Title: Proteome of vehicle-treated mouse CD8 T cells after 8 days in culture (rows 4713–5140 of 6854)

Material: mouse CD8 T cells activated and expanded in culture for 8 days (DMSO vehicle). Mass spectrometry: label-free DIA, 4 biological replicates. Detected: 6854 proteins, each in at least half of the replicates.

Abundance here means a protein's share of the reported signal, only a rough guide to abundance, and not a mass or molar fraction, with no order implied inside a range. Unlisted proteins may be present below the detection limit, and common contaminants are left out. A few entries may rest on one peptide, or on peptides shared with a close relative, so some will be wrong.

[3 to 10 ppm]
Gene name	Name
Aars2	Alanine--tRNA ligase, mitochondrial
Abca2	ATP-binding cassette sub-family A member 2
Abcb6	ATP-binding cassette sub-family B member 6
Abitram	Protein Abitram
Abl1	Tyrosine-protein kinase ABL1
Acsl3	Fatty acid CoA ligase Acsl3
Actr6	Actin-related protein 6
Adat3	Probable inactive tRNA-specific adenosine deaminase-like protein 3
Agpat2	1-acyl-sn-glycerol-3-phosphate acyltransferase beta
Ak4	Adenylate kinase 4, mitochondrial
Ak6	Adenylate kinase isoenzyme 6
Akap8l	A-kinase anchor protein 8-like
Alg3	Dol-P-Man:Man(5)GlcNAc(2)-PP-Dol alpha-1,3-mannosyltransferase
Alg9	Alpha-1,2-mannosyltransferase ALG9
Alkbh3	Alpha-ketoglutarate-dependent dioxygenase alkB homolog 3
Ambra1	Activating molecule in BECN1-regulated autophagy protein 1
Angel2	Protein angel homolog 2
Ankrd28	Serine/threonine-protein phosphatase 6 regulatory ankyrin repeat subunit A
Anxa3	Annexin A3
Ap1s3	AP-1 complex subunit sigma-3
Aplp2	Amyloid beta precursor like protein 2
Arhgap26	Rho GTPase-activating protein 26
Arl14ep	ARL14 effector protein
Arsa	Arylsulfatase A
Ascc1	Activating signal cointegrator 1 complex subunit 1
Ate1	Arginyl-tRNA--protein transferase 1
Atf7	Cyclic AMP-dependent transcription factor ATF-7
Atp9b	Probable phospholipid-transporting ATPase IIB
Avl9	Late secretory pathway protein AVL9 homolog
B3gat3	Galactosylgalactosylxylosylprotein 3-beta-glucuronosyltransferase 3
Bag2	BAG family molecular chaperone regulator 2
Bag5	BAG family molecular chaperone regulator 5
Baiap2	BAR/IMD domain-containing adapter protein 2
Bbc3	Bcl-2-binding component 3
Bcas3	BCAS3 microtubule associated cell migration factor
Blm	RecQ-like DNA helicase BLM
Blvrb	Flavin reductase (NADPH)
Bola3	BolA-like protein 3
Bpnt2	Golgi-resident adenosine 3',5'-bisphosphate 3'-phosphatase
Brca1	Breast cancer type 1 susceptibility protein homolog
C2cd2l	Phospholipid transfer protein C2CD2L
Cand2	Cullin-associated NEDD8-dissociated protein 2
Ccdc127	Coiled-coil domain-containing protein 127
Ccdc167	Coiled-coil domain-containing protein 167
Ccdc43	Coiled-coil domain-containing protein 43
Ccdc88a	Girdin
Ccnl2	Cyclin-L2
Cdc27	Cell division cycle protein 27 homolog
Cdca3	Cell division cycle-associated protein 3
Cdca7	Cell division cycle-associated protein 7
Cdkn1b	Cyclin-dependent kinase inhibitor 1B
Cdyl	Chromodomain Y-like protein
Cenpk	Centromere protein K
Cenpo	Centromere protein O
Chchd7	Coiled-coil-helix-coiled-coil-helix domain-containing protein 7
Chkb	Choline/ethanolamine kinase
Chmp6	Charged multivesicular body protein 6
Chp1	Calcineurin B homologous protein 1
Churc1	Protein Churchill
Cirbp	Cold-inducible RNA-binding protein
Clasrp	CLK4-associating serine/arginine rich protein
Cmc1	COX assembly mitochondrial protein homolog
Cnnm3	Metal transporter CNNM3
Cnot7	CCR4-NOT transcription complex subunit 7
Cog8	Conserved oligomeric Golgi complex subunit 8
Commd10	COMM domain-containing protein 10
Coq7	NADPH-dependent 3-demethoxyubiquinone 3-hydroxylase, mitochondrial
Coq8a	Atypical kinase COQ8A, mitochondrial
Coq8b	Atypical kinase COQ8B, mitochondrial
Cox7a2l	Cytochrome c oxidase subunit 7A2-like, mitochondrial
Crbn	Protein cereblon
Crebbp	Histone lysine acetyltransferase CREBBP
Crk	Adapter molecule crk
Crtc1	CREB-regulated transcription coactivator 1
Crtc2	CREB-regulated transcription coactivator 2
Crtc3	CREB-regulated transcription coactivator 3
Cutc	Copper homeostasis protein cutC homolog
Cxcr3	C-X-C chemokine receptor type 3
Cyb561d2	Transmembrane reductase CYB561D2
Cyb5r4	Cytochrome b5 reductase 4
Dapk2	Death-associated protein kinase 2
Dapl1	Death-associated protein-like 1
Ddx55	ATP-dependent RNA helicase DDX55
Dennd10	DENN domain-containing protein 10
Dffb	DNA fragmentation factor subunit beta
Dgat1	Diacylglycerol O-acyltransferase 1
Dgcr8	Microprocessor complex subunit DGCR8
Dhrsx	Polyprenol dehydrogenase
Dhx34	Probable ATP-dependent RNA helicase DHX34
Dnajb12	DnaJ homolog subfamily B member 12
Dnajb4/Dnajb1	DnaJ homolog subfamily B member 4
Dnajc21	DnaJ homolog subfamily C member 21
Dnajc24	DnaJ homolog subfamily C member 24
Dock5	Dedicator of cytokinesis protein 5
Dok1	Docking protein 1
Dpp8	Dipeptidyl peptidase 8
E2f4	Transcription factor E2F4
Eaf1	ELL-associated factor 1
Ect2	Protein ECT2
Edem1	ER degradation-enhancing alpha-mannosidase-like protein 1
Edem3	ER degradation-enhancing alpha-mannosidase-like protein 3
Eeig1	Early estrogen-induced gene 1 protein
Eme1	Structure-specific endonuclease subunit EME1
Emsy	BRCA2-interacting transcriptional repressor EMSY
Eno3	Beta-enolase
Epc1	Enhancer of polycomb homolog 1
Ephx1	Epoxide hydrolase 1
Eps15	Epidermal growth factor receptor substrate 15
Ercc3	General transcription and DNA repair factor IIH helicase/translocase subunit XPB
Ercc4	DNA repair endonuclease XPF
Erlec1	Endoplasmic reticulum lectin 1
Ero1b	ERO1-like protein beta
Esco1	N-acetyltransferase ESCO1
F8a1	40-kDa huntingtin-associated protein
Fah	Fumarylacetoacetase
Faim	Fas apoptotic inhibitory molecule 1
Fam133b	Protein FAM133B
Fam185a	Protein FAM185A
Fam20b	Glycosaminoglycan xylosylkinase
Farp1	FERM, ARHGEF and pleckstrin domain-containing protein 1
Fbrs	Probable fibrosin-1
Fbxo28	F-box only protein 28
Fbxo30	F-box only protein 30
Fbxo7	F-box only protein 7
Fiz1	Flt3-interacting zinc finger protein 1
Focad	Focadhesin
Fut11	GDP-fucose protein O-fucosyltransferase 4
Fyttd1	UAP56-interacting factor
Gatb	Glutamyl-tRNA(Gln) amidotransferase subunit B, mitochondrial
Gba2	Non-lysosomal glucosylceramidase
Gcc2	GRIP and coiled-coil domain-containing protein 2
Gcfc2	Intron Large complex component GCFC2
Gemin6	Gem-associated protein 6
Gga3	ADP-ribosylation factor-binding protein GGA3
Ggact	Gamma-glutamylaminecyclotransferase
Gla	Alpha-galactosidase A
Glipr1	Glioma pathogenesis-related protein 1
Gmeb1	Glucocorticoid modulatory element-binding protein 1
Gng12	Guanine nucleotide-binding protein G(I)/G(S)/G(O) subunit gamma-12
Gng5	Guanine nucleotide-binding protein G(I)/G(S)/G(O) subunit gamma-5
Gnpda2	Glucosamine-6-phosphate deaminase 2
Gnptab	N-acetylglucosamine-1-phosphotransferase subunits alpha/beta
Gpam	Glycerol-3-phosphate acyltransferase 1, mitochondrial
Gpatch1	G patch domain-containing protein 1
Gpatch4	G patch domain-containing protein 4
Gpatch8	G patch domain-containing protein 8
Gpcpd1	Glycerophosphocholine phosphodiesterase GPCPD1
Gramd1a	Protein Aster-A
Haao	3-hydroxyanthranilate 3,4-dioxygenase
Hacl1	2-hydroxyacyl-CoA lyase 1
Hagh	Hydroxyacylglutathione hydrolase, mitochondrial
Haus3	HAUS augmin-like complex subunit 3
Hax1	HCLS1-associated protein X-1
Hdac4	Histone deacetylase 4
Hdac8	Histone deacetylase 8
Helz	Probable helicase with zinc finger domain
Hltf	Helicase-like transcription factor
Hydin	Hydrocephalus-inducing protein
Hypk	Huntingtin-interacting protein K
Iba57	Iron-sulfur cluster assembly factor IBA57, mitochondrial
Icmt	Protein-S-isoprenylcysteine O-methyltransferase
Ifnar1	Interferon alpha/beta receptor 1
Igf2bp3	Insulin-like growth factor 2 mRNA-binding protein 3
Il17ra	Interleukin-17 receptor A
Il3ra	Interleukin-3 receptor subunit alpha
Inf2	Inverted formin-2
Ino80c	INO80 complex subunit C
Ints15	Integrator complex subunit 15
Ip6k1	Inositol hexakisphosphate kinase 1
Itgb1bp1	Integrin beta-1-binding protein 1
Itprip	Inositol 1,4,5-trisphosphate receptor-interacting protein
Jakmip1	Janus kinase and microtubule-interacting protein 1
Jmjd6	Bifunctional arginine demethylase and lysyl-hydroxylase JMJD6
Katnb1	Katanin p80 WD40 repeat-containing subunit B1
Kcnn4	Intermediate conductance calcium-activated potassium channel protein 4
Kct2	Keratinocyte-associated transmembrane protein 2
Kdm2b	Lysine-specific demethylase 2B
Kdm4a	Lysine-specific demethylase 4A
Kdm4c	Lysine-specific demethylase 4C
Klc4	Kinesin light chain 4
Klhl6	Kelch-like protein 6
Kmt2a	Histone-lysine N-methyltransferase 2A
Kmt2d	Histone-lysine N-methyltransferase 2D
Kmt5c	Histone-lysine N-methyltransferase KMT5C
Krit1	Krev interaction trapped protein 1
L2hgdh	L-2-hydroxyglutarate dehydrogenase, mitochondrial
Lair1	Leukocyte-associated immunoglobulin-like receptor 1
Lbh	Protein LBH
Lias	Lipoyl synthase, mitochondrial
Lin9	Protein lin-9 homolog
Lmtk2	Serine/threonine-protein kinase LMTK2
Lpgat1	Acyl-CoA:lysophosphatidylglycerol acyltransferase 1
Lrrc20	Leucine-rich repeat-containing protein 20
Ltn1	E3 ubiquitin-protein ligase listerin
Ltv1	Protein LTV1 homolog
Ly75	Lymphocyte antigen 75
Lyn	Tyrosine-protein kinase Lyn
Lyrm2	LYR motif-containing protein 2
Lyst	Lysosomal-trafficking regulator
Mafk	Transcription factor MafK
Malsu1	Mitochondrial assembly of ribosomal large subunit protein 1
Man1b1	Endoplasmic reticulum mannosyl-oligosaccharide 1,2-alpha-mannosidase
Map3k4	Mitogen-activated protein kinase kinase kinase 4
Map4k2	Mitogen-activated protein kinase kinase kinase kinase 2
Map4k4	Mitogen-activated protein kinase kinase kinase kinase 4
Mapk8	Mitogen-activated protein kinase 8
Mapkapk5	MAP kinase-activated protein kinase 5
Mapre2	Microtubule-associated protein RP/EB family member 2
Marcksl1	MARCKS-related protein
Mark3/Mark2	MAP/microtubule affinity-regulating kinase 3
Mboat7	Membrane-bound acylglycerophosphatidylinositol O-acyltransferase MBOAT7
Mea1	Male-enhanced antigen 1
Med18	Mediator of RNA polymerase II transcription subunit 18
Med30	Mediator of RNA polymerase II transcription subunit 30
Mettl9	Protein-L-histidine N-pros-methyltransferase
Mga	MAX gene-associated protein
Mgme1	Mitochondrial genome maintenance exonuclease 1
Mindy3	Ubiquitin carboxyl-terminal hydrolase MINDY-3
Mink1	Misshapen-like kinase 1
Minpp1	Multiple inositol polyphosphate phosphatase 1
Mkln1	Muskelin
Mkrn2	E3 ubiquitin-protein ligase makorin-2
Mlycd	Malonyl-CoA decarboxylase, mitochondrial
Mms22l	Protein MMS22-like
Morc2a	ATPase MORC2A
Mphosph8	M-phase phosphoprotein 8
Mrfap1	MORF4 family-associated protein 1
Mrpl57	Large ribosomal subunit protein mL63
Ms4a6b	Membrane-spanning 4-domains subfamily A member 6B
Mt1	Metallothionein-1
Mtmr3	Phosphatidylinositol-3,5-bisphosphate 3-phosphatase MTMR3
Mtres1	Mitochondrial transcription rescue factor 1
Mvk	Mevalonate kinase
Mx1	Interferon-induced GTP-binding protein Mx1
Mzt2	Mitotic-spindle organizing protein 2
Nadk	NAD kinase
Nadk2	NAD kinase 2, mitochondrial
Nagk	N-acetyl-D-glucosamine kinase
Nanp	N-acylneuraminate-9-phosphatase
Nbr1	Next to BRCA1 gene 1 protein
Ncoa2	Nuclear receptor coactivator 2
Ncor2	Nuclear receptor corepressor 2
Neil1	Endonuclease 8-like 1
Nfatc3	Nuclear factor of activated T-cells, cytoplasmic 3
Nfya	Nuclear transcription factor Y subunit alpha
Nkiras2	NF-kappa-B inhibitor-interacting Ras-like protein 2
Nmnat1	Nicotinamide/nicotinic acid mononucleotide adenylyltransferase 1
Nsmaf	Protein FAN
Nt5dc3	5'-nucleotidase domain-containing protein 3
Nudt2	Bis(5'-nucleosyl)-tetraphosphatase [asymmetrical]
Nudt7	Peroxisomal coenzyme A diphosphatase NUDT7
Nudt8	Mitochondrial coenzyme A diphosphatase NUDT8
Numb	Protein numb homolog
Odf2	Outer dense fiber protein 2
Osbpl11	Oxysterol-binding protein-related protein 11
Oxnad1	Oxidoreductase NAD-binding domain-containing protein 1
Paip1	Polyadenylate-binding protein-interacting protein 1
Pank4	4'-phosphopantetheine phosphatase
Pcgf2/Bmi1	Polycomb group RING finger protein 2
Pdcd7	Programmed cell death protein 7
Pdlim7	PDZ and LIM domain protein 7
Pecr	Peroxisomal trans-2-enoyl-CoA reductase
Pex1	Peroxisomal ATPase PEX1
Pgm2l1	Glucose 1,6-bisphosphate synthase
Phaf1	Phagosome assembly factor 1
Phf23	PHD finger protein 23
Pigu	GPI-anchor transamidase component PIGU
Pithd1	PITH domain-containing protein 1
Pkn2	Serine/threonine-protein kinase N2
Plcb2	1-phosphatidylinositol 4,5-bisphosphate phosphodiesterase beta-2
Poc5	Centrosomal protein POC5
Poglut1	Protein O-glucosyltransferase 1
Polb	DNA polymerase beta
Polr2m	DNA-directed RNA polymerase II subunit GRINL1A
Polr3e	DNA-directed RNA polymerase III subunit RPC5
Polr3k	DNA-directed RNA polymerase III subunit RPC10
Pon3	Serum paraoxonase/lactonase 3
Ppic	Peptidyl-prolyl cis-trans isomerase C
Ppp1r2	Protein phosphatase inhibitor 2
Prkag1	5'-AMP-activated protein kinase subunit gamma-1
Prkd3	Serine/threonine-protein kinase D3
Prmt6	Protein arginine N-methyltransferase 6
Prr12	Proline-rich protein 12
Prxl2a	Peroxiredoxin-like 2A
Q3TQI7	Splicing factor C9orf78 homolog
Q3U6N9	UPF0488 protein C8orf33 homolog
Q9CRC3	UPF0235 protein C15orf40 homolog
Q9D7E4	UPF0449 protein C19orf25 homolog
Qsox1	Sulfhydryl oxidase 1
Qsox2	Sulfhydryl oxidase 2
Rab6b	Ras-related protein Rab-6B
Rabl6	Rab-like protein 6
Ralbp1	RalA-binding protein 1
Rap1gap2	Rap1 GTPase-activating protein 2
Rapgef2	Rap guanine nucleotide exchange factor 2
Rasa4	Ras GTPase-activating protein 4
Rb1	Retinoblastoma-associated protein
Rbm45	RNA-binding protein 45
Rcc1l	RCC1-like G exchanging factor-like protein
Rdh12	Retinol dehydrogenase 12
Retreg1	Reticulophagy regulator 1
Rin3	Ras and Rab interactor 3
Riok3	Serine/threonine-protein kinase RIO3
Rmc1	Regulator of MON1-CCZ1 complex
Rmnd1	Required for meiotic nuclear division protein 1 homolog
Rnf123	E3 ubiquitin-protein ligase RNF123
Rnf130	E3 ubiquitin-protein ligase RNF130
Rnpc3	RNA-binding region-containing protein 3
Rock2	Rho-associated protein kinase 2
Rpap1	RNA polymerase II-associated protein 1
Rpp14	Ribonuclease P protein subunit p14
Rprd1a	Regulation of nuclear pre-mRNA domain-containing protein 1A
Rptor	Regulatory-associated protein of mTOR
Rsrc1	Serine/Arginine-related protein 53
Rufy1	RUN and FYVE domain-containing protein 1
Sap30l	Histone deacetylase complex subunit SAP30L
Scaf1	Splicing factor, arginine/serine-rich 19
Sccpdh	Saccharopine dehydrogenase-like oxidoreductase
Selenos	Selenoprotein S
Sepsecs	O-phosphoseryl-tRNA(Sec) selenium transferase
Sh2b1	SH2B adapter protein 1
Slbp	Histone RNA hairpin-binding protein
Slc25a15	Mitochondrial ornithine transporter 1
Slc25a40	Mitochondrial glutathione transporter SLC25A40
Slc25a45	Solute carrier family 25 member 45
Slc35e1	Solute carrier family 35 member E1
Slc66a3	Solute carrier family 66 member 3
Slc7a6os	Probable RNA polymerase II nuclear localization protein SLC7A6OS
Smg8	Nonsense-mediated mRNA decay factor SMG8
Smim20	Small integral membrane protein 20
Smok1	Sperm motility kinase 1
Smpd2	Sphingomyelin phosphodiesterase 2
Snapin	SNARE-associated protein Snapin
Sntb1	Beta-1-syntrophin
Snx15	Sorting nexin-15
Sp1	Transcription factor Sp1
Spc25	Kinetochore protein Spc25
Spdl1	Protein Spindly
Spen	Msx2-interacting protein
Spp2	Secreted phosphoprotein 24
Ss18	Protein SSXT
Ssh2	Protein phosphatase Slingshot homolog 2
Stambpl1	AMSH-like protease
Stard7	StAR-related lipid transfer protein 7, mitochondrial
Stk11ip	Serine/threonine-protein kinase 11-interacting protein
Stx11	Syntaxin-11
Supt20h	Transcription factor SPT20 homolog
Suv39h2	Histone-lysine N-methyltransferase SUV39H2
Svil	Supervillin
Syne2	Nesprin-2
Synj1	Synaptojanin-1
Taf4b	Transcription initiation factor TFIID subunit 4B
Tasor	Protein TASOR
Tbc1d22a	TBC1 domain family member 22A
Tbc1d31	TBC1 domain family member 31
Tbxa2r	Thromboxane A2 receptor
Tcp11l2	T-complex protein 11-like protein 2
Tdp1	Tyrosyl-DNA phosphodiesterase 1
Thap11	THAP domain-containing protein 11
Thg1l	Probable tRNA(His) guanylyltransferase
Timm10b	Mitochondrial import inner membrane translocase subunit Tim10 B
Tipin	TIMELESS-interacting protein
Tjp2	Tight junction protein 2
Tle5	TLE family member 5
Tlk1	Serine/threonine-protein kinase tousled-like 1
Tmc5	Transmembrane channel-like protein 5
Tmem126b	Complex I assembly factor TMEM126B, mitochondrial
Tmem161a	Transmembrane protein 161A
Tmem163	Transmembrane protein 163
Tmem63a	Mechanosensitive cation channel TMEM63A
Tmod2	Tropomodulin-2
Tnfrsf26	Tumor necrosis factor receptor superfamily member 26
Tnrc6c/Tnrc6a	Trinucleotide repeat-containing gene 6C protein
Topbp1	DNA topoisomerase 2-binding protein 1
Tor2a	Torsin-2A
Tp53	Cellular tumor antigen p53
Traf2	TNF receptor-associated factor 2
Traf3ip2	E3 ubiquitin ligase TRAF3IP2
Trappc10	Trafficking protein particle complex subunit 10
Trim26	Tripartite motif-containing protein 26
Trip4	Activating signal cointegrator 1
Trmt11	tRNA (guanine(10)-N(2))-methyltransferase TRMT11
Trmt61a	tRNA (adenine(58)-N(1))-methyltransferase catalytic subunit TRMT61A
Trnau1ap	tRNA selenocysteine 1-associated protein 1
Trp53i11	Tumor protein p53-inducible protein 11
Trpc4	Short transient receptor potential channel 4
Tsen34	tRNA-splicing endonuclease subunit Sen34
Tspan14	Tetraspanin-14
Tsr2	Pre-rRNA-processing protein TSR2 homolog
Tubgcp6	Gamma-tubulin complex component 6
Ube2j1	Ubiquitin-conjugating enzyme E2 J1
Ube2q1	Ubiquitin-conjugating enzyme E2 Q1
Ubl7	Ubiquitin-like protein 7
Ublcp1	Ubiquitin-like domain-containing CTD phosphatase 1
Ubr1	E3 ubiquitin-protein ligase UBR1
Ubr2	E3 ubiquitin-protein ligase UBR2
Ubr7	Putative E3 ubiquitin-protein ligase UBR7
Uri1	Unconventional prefoldin RPB5 interactor
Uros	Uroporphyrinogen-III synthase
Usf1	Upstream stimulatory factor 1
Usp34	Ubiquitin carboxyl-terminal hydrolase 34
Vipas39	Spermatogenesis-defective protein 39 homolog
Vps13c	Intermembrane lipid transfer protein VPS13C
Vps33a	Vacuolar protein sorting-associated protein 33A
Vps41	Vacuolar protein sorting-associated protein 41 homolog
Wbp4	WW domain-binding protein 4
Wdr81	WD repeat-containing protein 81
Wdr89	WD repeat-containing protein 89
Wdtc1	WD and tetratricopeptide repeats protein 1
Wrap73	WD repeat-containing protein WRAP73
Xpc	DNA repair protein complementing XP-C cells homolog
Yif1a	Protein YIF1A
Zc3hav1l	Zinc finger CCCH-type antiviral protein 1-like
Zcchc10	Zinc finger CCHC domain-containing protein 10
Zcchc17	Zinc finger CCHC domain-containing protein 17
Zdhhc21	Palmitoyltransferase ZDHHC21
Zdhhc3	Palmitoyltransferase ZDHHC3
Zer1	Protein zer-1 homolog
Zfp809	Zinc finger protein 809
Zgpat	Zinc finger CCCH-type with G patch domain-containing protein
Zmym2	Zinc finger MYM-type protein 2
Znf281	Zinc finger protein 281
Znf319	Zinc finger protein 319
Znf431/Zfp120	Zinc finger protein 431
Znf524	Zinc finger protein 524
Znf830	Zinc finger protein 830
Zyg11b	Protein zyg-11 homolog B
Zzef1	Zinc finger ZZ-type and EF-hand domain-containing protein 1